Title: Escherichia coli hycF (Formate hydrogenlyase subunit 6)

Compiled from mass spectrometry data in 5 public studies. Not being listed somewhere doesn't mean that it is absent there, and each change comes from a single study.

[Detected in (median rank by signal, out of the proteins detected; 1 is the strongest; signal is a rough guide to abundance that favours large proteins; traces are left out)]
• biofilm — no. 1400 of 2300 (1 study)

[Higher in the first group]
• tusA deletion vs wild type, in Escherichia coli BW25113 cells grown anaerobically in LB with nitrate: quantified only in ΔtusA (n=3)

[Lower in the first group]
• fur deletion vs wild type, anaerobic growth, in uropathogenic Escherichia coli CFT073 cells grown in MOPS glucose minimal medium: 6.8× (n=3)
• aerobic vs anaerobic growth, wild type, in uropathogenic Escherichia coli CFT073 cells grown in MOPS glucose minimal medium: quantified only in WT anaerobic (n=3)
• nitroxoline-resistant mutant M10 vs wild type, in Escherichia coli ATCC 25922 grown to early stationary phase in Mueller-Hinton broth: 4.2× (n=4)
• 2,2'-dipyridyl (iron chelation) vs no chelator, in tusA deletion, in Escherichia coli BW25113 cells grown anaerobically in LB with nitrate: quantified only in ΔtusA (n=3)
• corramycin (0.125x MIC) vs DMSO, in Escherichia coli ATCC 25922 cells grown in LB to early stationary phase: 3.1× (n=4)